TGGT1_217460, glutaminyl-tRNA synthetase (GlnRS), Toxoplasma gondii

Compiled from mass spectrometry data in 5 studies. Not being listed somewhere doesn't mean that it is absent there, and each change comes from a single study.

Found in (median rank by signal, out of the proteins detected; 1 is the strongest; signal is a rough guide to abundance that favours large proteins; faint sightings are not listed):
• tachyzoites; no. 120 of 4400 (3 studies, 81 to 140)
• cultured cells; no. 120 of 2600 (1 study)

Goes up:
• Toxoplasma gondii infection vs uninfected [cultured human cells]: quantified only in infected (n=6)